== Whole-cell proteome of wild-type Myxococcus xanthus DK1622 grown on CTT agar (rows 1–266 of 2667) ==

Myxococcus xanthus is a soil deltaproteobacterium that moves over surfaces using type IVa pili and a separate gliding system, and makes many secondary metabolites. Wild-type DK1622 cells were scraped from casitone (CTT) agar plates, washed, lysed in detergent with heat, and their total protein was digested and analysed by label-free mass spectrometry.

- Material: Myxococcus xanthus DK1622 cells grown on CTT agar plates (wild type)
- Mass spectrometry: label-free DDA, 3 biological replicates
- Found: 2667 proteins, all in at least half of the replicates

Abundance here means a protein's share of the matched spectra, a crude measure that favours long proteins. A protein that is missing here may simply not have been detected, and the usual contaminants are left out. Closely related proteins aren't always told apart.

Chaperonin GroEL 2 (groEL2) [Q1D2S1]: 1.4%; Elongation factor Tu 2 (tuf2) [Q1D776]: 0.97%; TonB-dependent receptor (MXAN_1450) [Q1DCB6]: 0.83%; Aldehyde dehydrogenase family protein (MXAN_5040) [Q1D2C8]: 0.74%; Non-ribosomal peptide synthetase/polyketide synthase (MXAN_3779) [Q1D5W2]: 0.61%; Chaperonin GroEL 1 (groEL1) [Q1D3Y5]: 0.6%; DNA-directed RNA polymerase subunit beta' (rpoC) [Q1D7U2]: 0.49%; Aconitate hydratase (acnA) [Q1DCK3]: 0.47%; Alkyl hydroperoxide reductase C (ahpC) [Q1DC07]: 0.47%; DNA-directed RNA polymerase subunit beta (rpoB) [Q1D7U3]: 0.47%; Elongation factor G 1 (fusA1) [Q1D9P5]: 0.47%; Adventurous gliding motility protein AgmK (agmK) [Q1D2V1]: 0.4%; Acetyl-coenzyme A synthetase (acsA) [Q1D030]: 0.37%; Glu/Leu/Phe/Val dehydrogenase family protein (MXAN_4327) [Q1D4C2]: 0.37%; Dihydrolipoyl dehydrogenase (lpdA) [Q1D4M9]: 0.36%; Matrix-associated zinc metalloprotease FibA (fibA) [Q1CZD2]: 0.35%; Malate dehydrogenase (mdh) [Q1D6J2]: 0.34%; Putative lipoprotein (MXAN_7039) [Q1CWS1]: 0.34%; Patatin-like phospholipase family protein (MXAN_4295) [Q1D4F3]: 0.34%; Isocitrate dehydrogenase (icd) [Q1D6J3]: 0.33%; Polyribonucleotide nucleotidyltransferase (pnp) [Q1DAM1]: 0.33%; Non-ribosomal peptide synthase/polyketide synthase (MXAN_4299) [Q1D4E9]: 0.33%; ATP synthase subunit beta (atpD) [Q1CX36]: 0.32%; Tetratricopeptide repeat protein (MXAN_4870) [Q1D2U5]: 0.31%; Citrate synthase (gltA) [Q1D6L0]: 0.31%; Chaperone protein DnaK (dnaK) [Q1D7I0]: 0.3%; Putative myo-inositol-1-phosphate synthase (MXAN_0452) [Q1DF51]: 0.28%; Alanine dehydrogenase (ald) [Q1D4V2]: 0.28%; Putative molybdopterin oxidoreductase, iron-sulfur binding subunit (MXAN_6079) [Q1CZF9]: 0.27%.
RND transporter, hydrophobe/amphiphile efflux-1 (HAE1) family (MXAN_2967) [Q1D847]: 0.27%; WD domain G-beta repeat/PBS lyase HEAT-like repeat protein (MXAN_0142) [Q1DFZ8]: 0.26%; ATP synthase subunit alpha (atpA) [Q1CWT2]: 0.26%; Pyruvate dehydrogenase E1 component subunit alpha (pdhA) [Q1D8Y8]: 0.26%; 2-oxoglutarate dehydrogenase, E1 component (sucA) [Q1CZK3]: 0.26%; Ribosomal protein S1 (rpsA) [Q1D5U8]: 0.25%; Glyceraldehyde-3-phosphate dehydrogenase (gapA) [Q1D8J1]: 0.25%; Lon protease (lon) [Q1D5A0]: 0.25%; Dipeptidyl-peptidase (MXAN_3774) [Q1D5W7]: 0.25%; Putative outer membrane protein P1 (MXAN_7040) [Q1CWS0]: 0.25%; DSBA-like thioredoxin domain protein (MXAN_3206) [Q1D7G6]: 0.24%; Glycine dehydrogenase (decarboxylating) (gcvP) [Q1D7X2]: 0.23%; Phosphoenolpyruvate carboxykinase (pckG) [Q1DCV2]: 0.23%; Acetyl-CoA acetyltransferase (MXAN_3791) [Q1D5V0]: 0.23%; TonB-dependent receptor (MXAN_4746) [Q1D365]: 0.22%; Putative lipoprotein (MXAN_5297) [Q1D1M5]: 0.22%; Transketolase (tkt) [Q1CVV7]: 0.22%; Protein ImpD (MXAN_4809) [Q1D303]: 0.21%; 5'-nucleotidase family protein (MXAN_2470) [Q1D9I3]: 0.21%; B12 binding domain/ArgK/methylmalonyl-CoA mutase family protein (MXAN_2261) [Q1DA41]: 0.21%; 3-hydroxyacyl-CoA dehydrogenase (MXAN_5136) [Q1D233]: 0.21%; Chaperone protein HtpG (htpG) [Q1CZI7]: 0.2%; Translation initiation factor IF-2 (infB) [Q1DAM6]: 0.2%; Polyketide synthase type I (MXAN_4300) [Q1D4E8]: 0.2%; Pyruvate dehydrogenase complex, E1 component, pyruvate dehydrogenase, beta subunit (pdhB) [Q1D8Y7]: 0.2%; Putative alkaline phosphatase (MXAN_1389) [Q1DCH7]: 0.2%; DNA-directed RNA polymerase subunit alpha (rpoA) [Q1D748]: 0.2%; Histidine kinase (MXAN_6735) [Q1CXM1]: 0.2%; Prolyl endopeptidase Pep (pep) [Q1DAS8]: 0.2%.
Putative long-chain-fatty-acid--CoA ligase (MXAN_2536) [Q1D9B8]: 0.19%; 1-pyrroline-5-carboxylate dehydrogenase (pruA) [Q1CZZ5]: 0.19%; Carbamoyl phosphate synthase large chain (carB) [Q1D6Y8]: 0.19%; Penicillin acylase family protein (MXAN_2906) [Q1D8A6]: 0.19%; Putative lipoprotein (MXAN_0659) [Q1DEJ6]: 0.19%; Putative cystathionine beta-synthase (MXAN_2041) [Q1DAQ3]: 0.19%; Protein translocase subunit SecA (secA) [Q1D1H8]: 0.19%; Dipeptidyl-peptidase (MXAN_2498) [Q1D9F6]: 0.18%; Dihydrolipoyllysine-residue succinyltransferase component of 2-oxoglutarate dehydrogenase complex (sucB) [Q1CZK2]: 0.18%; Oxidase, FAD binding (MXAN_1676) [Q1DBP5]: 0.18%; UDP-N-acetylmuramoyl-L-alanyl-D-glutamate--2,6-diaminopimelate ligase (murE) [Q1D0S5]: 0.18%; Adenosylhomocysteinase (ahcY) [Q1CY84]: 0.18%; Peptidase, S9A (Prolyl oligopeptidase) family (MXAN_3129) [Q1D7P1]: 0.18%; Alpha-2-macroglobulin (MXAN_2974) [Q1D840]: 0.18%; Polyketide synthase (MXAN_4292) [Q1D4F6]: 0.18%; Cysteine synthase (cysK) [Q1DC00]: 0.17%; Tetratricopeptide repeat protein (MXAN_5319) [Q1D1K3]: 0.17%; Outer membrane efflux protein domain protein (MXAN_6487) [Q1CYB4]: 0.17%; Peptidyl-prolyl cis-trans isomerase (MXAN_7110) [Q1CWK0]: 0.17%; Acetyltransferase component of pyruvate dehydrogenase complex (pdhC) [Q1D8Y6]: 0.17%; S-adenosylmethionine synthase (metK) [Q1CY83]: 0.17%; Putative lipoprotein (MXAN_4900) [Q1D2R6]: 0.17%; Enolase (eno) [Q1D401]: 0.17%; Alpha-2-macroglobulin (MXAN_2417) [Q1D9N6]: 0.17%; Peptidase, M1 (Aminopeptidase N) family (MXAN_6822) [Q1CXD4]: 0.16%; Peptidase, S9B (Dipeptidyl peptidase IV) subfamily (MXAN_6038) [Q1CZK0]: 0.16%; Phosphoribosylformylglycinamidine synthase (purL) [Q1D9V4]: 0.16%; Efflux transporter, RND family, MFP subunit (MXAN_2968) [Q1D846]: 0.16%; AsmA family protein (MXAN_0182) [Q1DFV8]: 0.16%.
Putative glutathione S-transferase (MXAN_1427) [Q1DCD9]: 0.16%; Polyketide synthase type I (MXAN_4298) [Q1D4F0]: 0.16%; PEGA domain-containing protein (MXAN_5743) [Q1D0E3]: 0.16%; Cys/Met metabolism PLP-dependent enzyme (MXAN_2035) [Q1DAQ9]: 0.16%; Histidine kinase (MXAN_0712) [Q1DEE3]: 0.15%; Succinate dehydrogenase, flavoprotein subunit (sdhA) [Q1D6J1]: 0.15%; Tetratricopeptide repeat protein (MXAN_2541) [Q1D9B3]: 0.15%; Protein arginine N-methyltransferase domain-containing protein (MXAN_4412) [Q1D440]: 0.15%; Methyl-accepting chemotaxis protein (MCP) signaling domain (MXAN_3453) [Q1D6S3]: 0.15%; FAD-binding FR-type domain-containing protein (MXAN_5336) [Q1D1I7]: 0.15%; Tryptophan halogenase (MXAN_1285) [Q1DCT1]: 0.15%; Inosine-5'-monophosphate dehydrogenase (guaB) [Q1D5W4]: 0.15%; 2-oxoisovalerate dehydrogenase complex, E1 component, beta subunit (MXAN_4565) [Q1D3P0]: 0.15%; Peptidase, M16 (Pitrilysin) family (MXAN_1624) [Q1DBU7]: 0.15%; Alpha-2-macroglobulin (MXAN_0585) [Q1DES0]: 0.15%; Succinyl-CoA ligase (sucD) [Q1D6I8]: 0.15%; Proline--tRNA ligase (proS) [Q1CXV1]: 0.15%; Nucleoside diphosphate kinase (ndk) [Q1D6I7]: 0.14%; Carboxyl transferase domain protein (MXAN_3759) [Q1D5Y2]: 0.14%; Porin (MXAN_5855) [Q1D031]: 0.14%; Peptidase, M1 (Aminopeptidase N) family (MXAN_7158) [Q1CWF2]: 0.14%; Protein transporter, outer bacterial membrane secretin (Secretin) family (MXAN_3106) [Q1D7R4]: 0.14%; PrkA protein (prkA) [Q1D060]: 0.14%; Peptidase, M13 (Neprilysin) family (MXAN_3160) [Q1D7L0]: 0.14%; Cyclic nucleotide-binding domain protein (MXAN_6248) [Q1CYZ6]: 0.14%; Putative long-chain-fatty-acid CoA ligase (MXAN_1528) [Q1DC43]: 0.14%; Putative lipoprotein (MXAN_1162) [Q1DD51]: 0.14%; Putative lipoprotein (MXAN_0962) [Q1DDQ0]: 0.14%; Tetratricopeptide repeat protein (MXAN_3438) [Q1D6T8]: 0.14%.
Glutamine--fructose-6-phosphate aminotransferase [isomerizing] (glmS) [Q1DF02]: 0.14%; DUF1302 domain-containing protein (MXAN_2659) [Q1D8Z5]: 0.14%; Probable cytosol aminopeptidase (pepA) [Q1D2K4]: 0.13%; NAD dependent epimerase/dehydratase family (MXAN_0533) [Q1DEX1]: 0.13%; Putative antibiotic biosynthesis protein (MXAN_3488) [Q1D6P0]: 0.13%; Inner membrane protein YqiK (MXAN_3571) [Q1D6G2]: 0.13%; Adenylosuccinate synthetase (purA) [Q1D936]: 0.13%; Ribosomal protein S1 family protein (MXAN_3559) [Q1D6H1]: 0.13%; TIGR02265 family protein (MXAN_7352) [Q1CVW3]: 0.13%; TIGR04551 family protein (MXAN_5931) [Q1CZV5]: 0.13%; 3-oxoacyl-[acyl-carrier-protein] synthase 2 (fabF) [Q1D343]: 0.13%; Alpha keto acid dehydrogenase complex, E2 component, dihydrolipoamide acetyltransferase (MXAN_4217) [Q1D4N1]: 0.13%; Pyruvate kinase (pyk) [Q1CYU9]: 0.13%; Sensor histidine kinase/response regulator (MXAN_4640) [Q1D3G7]: 0.12%; Oxidoreductase, zinc-binding dehydrogenase family (MXAN_7323) [Q1CVY7]: 0.12%; DNA polymerase I (polA) [Q1D7R1]: 0.12%; Polyketide synthase (MXAN_4297) [Q1D4F1]: 0.12%; Phospho-2-dehydro-3-deoxyheptonate aldolase (aroF) [Q1CZH7]: 0.12%; Methionine--tRNA ligase (metG) [Q1D8K2]: 0.12%; Dipeptidyl-peptidase (MXAN_0870) [Q1DDZ2]: 0.12%; Elongation factor Ts (tsf) [Q1D1I0]: 0.12%; fructose-bisphosphate aldolase (MXAN_3743) [Q1D5Z8]: 0.12%; Arsenical pump-driving ATPase (MXAN_4294) [Q1D4F4]: 0.12%; Phenylalanine--tRNA ligase beta subunit (pheT) [Q1D6D9]: 0.12%; Peptidase, M16 (Pitrilysin) family (MXAN_1141) [Q1DD72]: 0.12%; Peptidyl-dipeptidase Dcp (dcp) [Q1DA16]: 0.12%; 2-oxoisovalerate dehydrogenase complex, E1 component, alpha subunit (MXAN_4564) [Q1D3P1]: 0.12%; Uncharacterized protein (MXAN_4211) [Q1D4N7]: 0.12%; Peptidase, S9C (Acylaminoacyl-peptidase) subfamily (MXAN_6601) [Q1CY03]: 0.12%.
Transcription termination/antitermination protein NusA (nusA) [Q1DAM8]: 0.12%; PBS lyase HEAT-like repeat protein (MXAN_1397) [Q1DCG9]: 0.12%; Transporter, MotA/TolQ/ExbB proton channel family (MXAN_1448) [Q1DCB8]: 0.12%; Histidine ammonia-lyase (hutH) [Q1D6R1]: 0.12%; Twitching motility protein PilT (pilT) [Q1D099]: 0.12%; Propionyl-CoA carboxylase, beta subunit (pccB) [Q1DDA0]: 0.12%; Threonine--tRNA ligase (thrS) [Q1D6E3]: 0.12%; Aspartyl-tRNA synthetase (aspS) [Q1D3C3]: 0.12%; Antifreeze protein (MXAN_5582) [Q1D0V2]: 0.12%; Small ribosomal subunit protein uS4A (rpsD1) [Q1D749]: 0.12%; Enoyl-CoA hydratase/isomerase family protein (MXAN_7157) [Q1CWF3]: 0.12%; Ribonucleoside-diphosphate reductase, adenosylcobalamin-dependent (MXAN_2925) [Q1D887]: 0.11%; Adenosine deaminase (add) [Q1DC52]: 0.11%; Putative aspartate aminotransferase (MXAN_3386) [Q1D6Z0]: 0.11%; Medium-chain fatty acid--CoA ligase (alkK) [Q1CYM5]: 0.11%; Putative isocitrate dehydrogenase, NAD-dependent (MXAN_6337) [Q1CYR1]: 0.11%; Putative lipoprotein (MXAN_7199) [Q1CWB1]: 0.11%; Valine--tRNA ligase (valS) [Q1D3Z2]: 0.11%; Triosephosphate isomerase (tpiA) [Q1D8I9]: 0.11%; MJ0042 family finger-like domain/tetratricopeptide repeat protein (MXAN_1942) [Q1DAZ3]: 0.11%; Arginine--tRNA ligase (argS) [Q1D785]: 0.11%; Putative NADH dehydrogenase I, G subunit (MXAN_2728) [Q1D8S8]: 0.11%; Glycine--tRNA ligase beta subunit (glyS) [Q1D7R9]: 0.11%; Putative lipoprotein (MXAN_4966) [Q1D2K1]: 0.11%; Beta-ketothiolase (bktB) [Q1D003]: 0.11%; Peptidase, M1 (Aminopeptidase N) family (MXAN_1197) [Q1DD17]: 0.11%; Large ribosomal subunit protein uL4 (rplD) [Q1D774]: 0.11%; Urocanate hydratase (hutU) [Q1D4A7]: 0.11%; 3-hydroxybutyryl-CoA dehydrogenase (mmgB) [Q1D5U1]: 0.11%.
Glu/Leu/Phe/Val dehydrogenase family protein (MXAN_1074) [Q1DDD9]: 0.11%; 50S ribosomal protein L25 (rplY) [Q1D293]: 0.11%; Putative phosphoglucomutase/phosphomannomutase (MXAN_5717) [Q1D0G8]: 0.11%; Uncharacterized protein (MXAN_4180) [Q1D4R8]: 0.11%; Elongation factor G 2 (fusA2) [Q1D777]: 0.11%; Cell shape determination protein CcmA (MXAN_7475) [Q1CVJ5]: 0.11%; Peptidase, M20 (Glutamate carboxypeptidase) family (MXAN_0543) [Q1DEW1]: 0.11%; Thioredoxin reductase (trxB) [Q1DAY1]: 0.11%; Ribonuclease, Rne/Rng family (MXAN_5640) [Q1D0P4]: 0.11%; Uncharacterized protein (MXAN_1365) [Q1DCK1]: 0.11%; Type IV pilus assembly ATPase PilB (pilB) [Q1D098]: 0.1%; D-lysine 5,6-aminomutase, alpha subunit (kamD) [Q1D462]: 0.1%; Alanine--tRNA ligase (alaS) [Q1D084]: 0.1%; DNA polymerase III subunit beta (dnaN) [Q1DFQ6]: 0.1%; Peptidase, family C69 (MXAN_6589) [Q1CY13]: 0.1%; DNA repair protein (MXAN_3572) [Q1D6G1]: 0.1%; Small ribosomal subunit protein uS2 (rpsB) [Q1D1H9]: 0.1%; Glycerol kinase (glpK) [Q1CXI5]: 0.1%; GTP-binding protein TypA (typA) [Q1D6Z7]: 0.1%; Peptide chain release factor 3 (prfC) [Q1CZP6]: 0.1%; Putative acyl-CoA dehydrogenase (MXAN_7311) [Q1CVZ9]: 0.1%; Isoleucine--tRNA ligase (ileS) [Q1CZ22]: 0.1%; Putative chemotaxis MotB protein (MXAN_7037) [Q1CWS3]: 0.1%; Adventurous-gliding motility protein Z (aglZ) [Q1D823]: 0.1%; Uncharacterized protein (MXAN_3953) [Q1D5E0]: 0.1%; ATP-dependent helicase, DEAD/DEAH-box family (dedA) [Q1D015]: 0.1%; Large ribosomal subunit protein uL2 (rplB) [Q1D772]: 0.1%; Propionyl-CoA carboxylase, alpha subunit (pccA) [Q1DDA2]: 0.1%; Conserved domain protein (MXAN_0751) [Q1DEA6]: 0.099%.
Peptidyl-dipeptidase A (MXAN_3581) [Q1D6F2]: 0.098%; Phosphomethylpyrimidine synthase (thiC) [Q1D4L3]: 0.097%; 4-vinyl reductase 4VR domain-containing protein (MXAN_6755) [Q1CXK1]: 0.097%; Glucose-6-phosphate 1-dehydrogenase (zwf) [Q1DDQ9]: 0.097%; Uncharacterized protein (MXAN_0144) [Q1DFZ6]: 0.096%; Type VI secretion protein (MXAN_4808) [Q1D304]: 0.096%; YceI-like family protein (MXAN_5877) [Q1D009]: 0.096%; Acyl-CoA dehydrogenase (MXAN_3797) [Q1D5U4]: 0.096%; Phosphoglycerate kinase (pgk) [Q1D8J0]: 0.096%; MotA/TolQ/ExbB proton channel family protein (MXAN_6483) [Q1CYB8]: 0.096%; Oxidoreductase, aldo/keto reductase family (MXAN_0303) [Q1DFJ0]: 0.095%; NADH-quinone oxidoreductase subunit D (nuoD) [Q1D8S7]: 0.095%; Large ribosomal subunit protein uL1 (rplA) [Q1D7U6]: 0.095%; Succinate--CoA ligase [ADP-forming] subunit beta (sucC) [Q1D6I9]: 0.094%; Glutamine--tRNA ligase (glnS) [Q1D9U0]: 0.094%; RNA polymerase sigma factor RpoD (rpoD) [Q1D1W6]: 0.094%; M18 family aminopeptidase (MXAN_2382) [Q1D9S1]: 0.094%; Acyl-CoA dehydrogenase (MXAN_4671) [Q1D3D6]: 0.093%; Branched-chain amino acid aminotransferase (ilvE) [Q1D827]: 0.092%; NADH dehydrogenase I, F subunit (MXAN_1085) [Q1DDC8]: 0.092%; Alkyl hydroperoxide reductase AhpD (ahpD) [Q1DC08]: 0.092%; Ribose-phosphate pyrophosphokinase (prs) [Q1D294]: 0.092%; ABC transporter, ATP-binding protein (mac1) [Q1DEU5]: 0.092%; Xaa-Pro aminopeptidase (pepP) [Q1DAR8]: 0.091%; Peptidase, M3 (Thimet oligopeptidase) family (MXAN_7104) [Q1CWK6]: 0.091%; 6-phosphogluconate dehydrogenase, decarboxylating (gnd) [Q1DDR1]: 0.091%; Pyrimidine-nucleoside phosphorylase (pdp) [Q1D0H5]: 0.09%; Malonyl CoA-acyl carrier protein transacylase (fabD) [Q1D340]: 0.09%; Small ribosomal subunit protein uS8 (rpsH) [Q1D761]: 0.09%.
General secretion pathway protein D (gspD) [Q1D9E0]: 0.09%; Putative lipoprotein (MXAN_7333) [Q1CVX7]: 0.09%; Type I phosphodiesterase/nucleotide pyrophosphatase family protein (MXAN_4303) [Q1D4E5]: 0.09%; Ribosomal subunit interface protein (yfiA) [Q1DDE8]: 0.09%; Putative glutamate-cysteine ligase (MXAN_5806) [Q1D080]: 0.089%; Peptidase, M16 (Pitrilysin) family (MXAN_3713) [Q1D624]: 0.089%; GMP synthase [glutamine-hydrolyzing] (guaA) [Q1D5W6]: 0.089%; UDP-glucose 6-dehydrogenase (MXAN_1048) [Q1DDG4]: 0.089%; Uncharacterized protein (MXAN_6751) [Q1CXK5]: 0.089%; Dihydroorotase (pyrC) [Q1D6L8]: 0.089%; Putative membrane protein (MXAN_6520) [Q1CY80]: 0.088%; Chalcone isomerase domain-containing protein (MXAN_4947) [Q1D2M0]: 0.088%; DUF4139 domain-containing protein (MXAN_0657) [Q1DEJ8]: 0.088%; Non-ribosomal peptide synthase (MXAN_4414) [Q1D438]: 0.088%; Hydrolase, CocE/NonD family (MXAN_3810) [Q1D5T1]: 0.088%; Protein translocase subunit SecD (secD) [Q1D3B6]: 0.088%; Sensory box histidine kinase/response regulator (MXAN_0733) [Q1DEC4]: 0.088%; Pentapeptide repeat protein (MXAN_5913) [Q1CZX3]: 0.088%; ATP-dependent Clp protease proteolytic subunit 1 (clpP1) [Q1DAT0]: 0.088%; Serine-threonine protein kinase (MXAN_1088) [Q1DDC5]: 0.088%; OB-fold nucleic acid binding domain protein (MXAN_2808) [Q1D8J8]: 0.087%; Putative L-lysine 2,3-aminomutase (MXAN_4699) [Q1D3A8]: 0.087%; Acetyl-coenzyme A carboxylase carboxyl transferase subunit alpha (accA) [Q1D555]: 0.087%; CTP synthase (pyrG) [Q1DDB7]: 0.087%; TPR domain protein (MXAN_1948) [Q1DAY7]: 0.085%; Uncharacterized protein (MXAN_4413) [Q1D439]: 0.085%; Translation initiation factor IF-3 (infC) [Q1DES4]: 0.085%; Glucose-6-phosphate isomerase (pgi) [Q1CX51]: 0.085%; Fumarate hydratase, class I (fumB) [Q1D7K8]: 0.085%.
DUF481 domain-containing protein (MXAN_6090) [Q1CZE8]: 0.085%; Putative beta-ketoacyl-acyl carrier protein synthase (MXAN_7353) [Q1CVW2]: 0.085%; Serine/threonine protein kinase (MXAN_5696) [Q1D0I9]: 0.085%; Non-ribosomal peptide synthetase (MXAN_2796) [Q1D8L0]: 0.085%; Biosynthetic arginine decarboxylase (speA) [Q1D8R4]: 0.085%.

Chaperonins GroEL1 and GroEL2, elongation factors Tu and G, RNA polymerase subunits and citric acid cycle enzymes (aconitase, isocitrate dehydrogenase, malate dehydrogenase, citrate synthase) sit near the top, as expected for a growing bacterium. Two large non-ribosomal peptide synthetase/polyketide synthase enzymes also rank high. Values are each protein's share of the total iBAQ intensity, not absolute amounts.